Pyruvate carboxylase (PCB), Drosophila melanogaster [Q0E9E2]

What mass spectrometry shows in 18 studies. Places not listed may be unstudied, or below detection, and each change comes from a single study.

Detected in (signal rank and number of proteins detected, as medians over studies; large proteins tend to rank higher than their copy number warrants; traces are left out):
  trachea	#4 of 700 (1 study)
  S2R+ cells	#31 of 4200 (1 study)
  flight muscle	#35 of 2200 (1 study)
  midgut	#30 of 1400 (3 studies, 26 to 62)
  head	#120 of 5300 (3 studies, 56 to 170)
  whole body	#150 of 4300 (2 studies, 140 to 160)
  prepupa	#200 of 6900 (1 study)
  larva	#200 of 5100 (2 studies, 180 to 220)
  embryo	#160 of 1600 (1 study)
  testis	#460 of 5700 (1 study)
  S2 cells	#320 of 1400 (1 study)
  S2 cells (Drosophila melanogaster with Cricket paralysis virus)	#330 of 1400 (1 study)

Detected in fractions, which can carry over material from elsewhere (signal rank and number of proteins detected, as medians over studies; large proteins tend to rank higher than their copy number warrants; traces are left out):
  L2-4 cells, membranes	#290 of 3900 (1 study)
  L2-4 cells, soluble nuclear extract	#530 of 3800 (1 study)
  L2-4 cells, chromatin	#650 of 3400 (1 study)
  L2-4 cells, final pellet	#760 of 3300 (1 study)
  L2-4 cells, cytoplasm	#800 of 3300 (1 study)

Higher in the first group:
  dissected guts of adult female Drosophila melanogaster; P. entomophila infection (16 h) vs uninfected: 1.8× (n=5)

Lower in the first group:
  indirect flight muscles of adult Drosophila melanogaster; salm knockdown vs wild type: 2.1× (n=2)

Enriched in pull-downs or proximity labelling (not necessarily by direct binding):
  NeutrAvidin pull-downs of biotinylated proteins from fat body of Drosophila melanogaster larvae 6 h after wing imaginal disc ablation; Golgi Mgat2-TurboID vs cytosolic V5-TurboID labeling: 6.7× (n=3)
  NeutrAvidin pull-downs of biotinylated proteins from fat body of Drosophila melanogaster larvae 6 h after wing imaginal disc ablation; ER BirA*G3-ER vs cytosolic V5-TurboID labeling: 11× (n=3)
  NeutrAvidin pull-downs of biotinylated proteins from fat body of Drosophila melanogaster larvae 0 h after wing imaginal disc ablation; ER BirA*G3-ER vs cytosolic V5-TurboID labeling: 11× (n=3)

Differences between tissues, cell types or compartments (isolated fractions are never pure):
  Drosophila melanogaster; jump muscle vs flight muscle: 6.2× lower (n=2)